Title: Mus musculus Membrane-bound glycerophospholipid O-acyltransferase 1 (Mboat1)

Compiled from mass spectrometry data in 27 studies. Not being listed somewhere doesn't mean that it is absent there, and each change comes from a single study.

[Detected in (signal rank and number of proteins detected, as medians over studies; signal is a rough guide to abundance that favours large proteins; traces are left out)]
• MIN6 cells | no. 1800 of 8300 (1 study)
• colon epithelial cells | no. 2100 of 6800 (3 studies, 1400 to 3900)
• colon epithelium (Mus musculus with Citrobacter rodentium) | no. 2800 of 6300 (1 study)
• distal colon | no. 2800 of 6000 (1 study)
• colon | no. 3400 of 8800 (3 studies, 2500 to 3800)
• large intestine | no. 3200 of 7300 (1 study)
• Hepa 1-6 cells | no. 2900 of 6100 (2 studies)
• gastric epithelial cells | no. 2600 of 4400 (1 study)
• intestinal organoids | no. 2900 of 4600 (1 study)
• pancreatic cancer organoids | no. 3000 of 5100 (1 study)
• sperm | no. 3000 of 4600 (2 studies, 2600 to 3400)
• stomach | no. 3800 of 7400 (2 studies, 3000 to 4700)
• proximal colon | no. 3500 of 5900 (1 study)
• intestinal epithelial cells | no. 4300 of 7300 (1 study)
• hepatoma cells | no. 4800 of 8600 (1 study)
• sciatic nerve | no. 4300 of 6700 (2 studies, 4100 to 4500)

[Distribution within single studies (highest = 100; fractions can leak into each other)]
• fractions of 4T1 cells: 2800 g pellet 100, blebbisomes 55, large extracellular vesicles 32, motile vesicles 27

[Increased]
• CD3/CD28 activation for 24 h vs non-stimulated, empty vector, in primary CD4+ T cells from mice transduced with an empty vector: 1.7× (n=4)
• CD3/CD28 activation for 48 h vs non-stimulated, empty vector, in primary CD4+ T cells from mice transduced with an empty vector: 2.3× (n=4)
• epithelial Dhps deletion vs floxed control, both infected with Citrobacter rodentium, in isolated colonic epithelial cells of mice: 2.6× (n=3)
• C. rodentium-attached vs non-attached cells, CRM12 infection at 6 dpi, in EpCAM+ colonic epithelial cells sorted from distal colon of C57BL/6 mice: 1.4× (n=3)
• Hpb infection (day 14) vs naive, in control mice, in duodenum of adult MCPT5WT x ST2f/f littermate control mice: 72× (n=4)
• day 3 vs day 0 of reprogramming, wild-type, in mouse embryonic fibroblasts and early iPSC colonies during reprogramming with Yamanaka factors: 5.4× (n=3)

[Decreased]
• wild-type C. rodentium-attached cells (6 dpi) vs uninfected, in EpCAM+ colonic epithelial cells sorted from distal colon of C57BL/6 mice: 1.6× (n=3)
• CRM12 C. rodentium-attached cells (6 dpi) vs uninfected, in EpCAM+ colonic epithelial cells sorted from distal colon of C57BL/6 mice: 1.4× (n=3)
• wild-type Citrobacter rodentium infection vs uninfected, in intestinal epithelial cells isolated from the colon of mice: 1.3× (n=2)
• spared nerve injury vs sham surgery, 14 days after, in sciatic nerve of 4-week-old male mice: 2× (n=6)